recR – Recombination protein RecR, Mycobacterium tuberculosis

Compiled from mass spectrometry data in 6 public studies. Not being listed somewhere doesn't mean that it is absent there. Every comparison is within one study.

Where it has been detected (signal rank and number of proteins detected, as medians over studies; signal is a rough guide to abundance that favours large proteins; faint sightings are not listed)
cultured cells; rank 1400 of 2500 (5 studies, 900 to 1500)

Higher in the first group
corramycin (0.125x MIC, 5 d) vs DMSO — Mycobacterium tuberculosis H37Ra cells grown in 7H9 medium with OADC — 1.8-fold (n=4)

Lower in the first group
DETA/NO (20 h) vs untreated — Mycobacterium tuberculosis H37Rv cultured in Middlebrook 7H9 broth — 5.1-fold (n=3)
acid stress pH 4.5 vs pH 6.5 — cell lysate of Mycobacterium tuberculosis clinical isolate S169 cultures — 2.8-fold (n=3)